Title: GLI4 – Zinc finger protein GLI4 in Homo sapiens

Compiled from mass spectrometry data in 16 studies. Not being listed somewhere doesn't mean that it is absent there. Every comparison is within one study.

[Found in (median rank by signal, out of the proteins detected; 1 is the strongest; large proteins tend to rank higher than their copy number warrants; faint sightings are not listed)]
D283 Med cells [rank 4900 of 9600 (1 study)]

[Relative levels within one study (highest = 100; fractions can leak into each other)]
MCF7 cells 100, HCC1187 cells 95, HCC70 cells 84, HCC1569 cells 70, down to HCC1954 cells 28
HCC1143 cells 100, MCF7 cells 42, SUM149PT cells 42, MDA-MB-157 cells 38, down to HCC38 cells 22
HCC1599 cells 100, HCC2157 cells 78, HCC1937 cells 72, BT-549 cells 61, down to MDA-MB-468 cells 49
HPB-ALL cells 100, MOLT-3 cells 89, SUP-B15 cells 89, DND-41 cells 87, down to BE-13 cells 29

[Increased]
human Huh7 hepatoma cells; 10 mM FAC vs untreated: 1.5-fold (n=4)
human KOLF2.1J iPSCs differentiated into neurons in culture; day 3 of neuronal differentiation vs undifferentiated iPSCs: 2-fold (n=5)
human KOLF2.1J iPSCs differentiated into neurons in culture; day 7 of neuronal differentiation vs undifferentiated iPSCs: 1.9-fold (n=5)
human NCI-H1944 lung adenocarcinoma cells; IFN-γ (48 h) vs no IFN-γ, both with negative control siRNA: 1.3-fold (n=3)
human PaTu-8988T pancreatic cancer cells; 500 nM brequinar (24 h) vs DMSO: 1.4-fold (n=3)

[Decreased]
human HCT-116 colon cancer cells; CB093 (24 h) vs DMSO: quantified only in DMSO (n=4)

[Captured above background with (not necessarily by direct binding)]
anti-FLAG pull-downs from human HEK293T cells; FLAG-SCRIB pull-down vs control pull-down: quantified only in SCRIB bait (n=9)
anti-FLAG pull-downs from human HEK293T cells; Flag-YTHDC1 pull-down vs empty vector pull-down: quantified only in YTHDC1 WT (n=3)

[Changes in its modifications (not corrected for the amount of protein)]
S86 phosphorylation (P10075): human A549-ACE2 cells; SARS-CoV-2 infection (24 h) vs mock: 1.7-fold lower (n=3)
S86 phosphorylation (P10075): FACS-sorted erythroid cells from in vitro differentiation of human CD34+ hematopoietic stem and progenitor cells; orthochromatic stage vs polychromatophilic stage: 2-fold lower (n=4)
S86 phosphorylation (P10075): human RPE1 epithelial cells; DYRK1B-SFB overexpression (doxycycline, 36 h) vs DYRK1B control line: 1.4-fold lower (n=2)
S86 phosphorylation (P10075): human pluripotent stem cells differentiating into cerebral organoids; 4 days vs 0 min of differentiation: 1.5-fold higher (n=4)
S86 phosphorylation (P10075): human pluripotent stem cells differentiating into cerebral organoids; 8 days vs 0 min of differentiation: 1.6-fold higher (n=4)
S89 phosphorylation (P10075): human BT-474 cells; 10% serum (10 min) vs untreated: 24-fold lower (n=4)